Hordeum vulgare M0YIZ9 Pyruvate carboxyltransferase domain-containing protein

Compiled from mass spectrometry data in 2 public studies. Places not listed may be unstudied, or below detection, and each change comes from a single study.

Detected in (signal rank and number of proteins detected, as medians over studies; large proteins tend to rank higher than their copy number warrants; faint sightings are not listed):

* root tip | rank 320 of 3900 (1 study)
* shoot | rank 270 of 1800 (1 study)
* root | rank 380 of 1900 (1 study)

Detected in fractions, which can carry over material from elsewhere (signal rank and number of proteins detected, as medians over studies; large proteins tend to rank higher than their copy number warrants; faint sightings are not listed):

* root tip, chromosome-depleted fraction | rank 490 of 4200 (1 study)
* root tip, chromosomes | rank 730 of 3400 (1 study)

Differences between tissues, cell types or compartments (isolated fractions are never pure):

* Hordeum vulgare | shoot vs root, untreated | 1.7x higher (n=3)